smpB (SsrA-binding protein) in Yersinia pestis

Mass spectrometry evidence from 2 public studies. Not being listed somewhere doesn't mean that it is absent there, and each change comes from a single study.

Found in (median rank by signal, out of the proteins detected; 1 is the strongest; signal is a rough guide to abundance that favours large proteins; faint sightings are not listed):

• cultured cells  rank 610 of 1600 (1 study)

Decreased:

• Yersinia pestis KIM10+ grown in LB broth at 21 °C to mid-exponential phase | hdfR deletion vs wild type, grown at 21 °C | 1.8x (n=5)
• Yersinia pestis KIM10+ grown in LB broth at 37 °C to mid-exponential phase | hdfR deletion vs wild type, grown at 37 °C | 1.6x (n=5)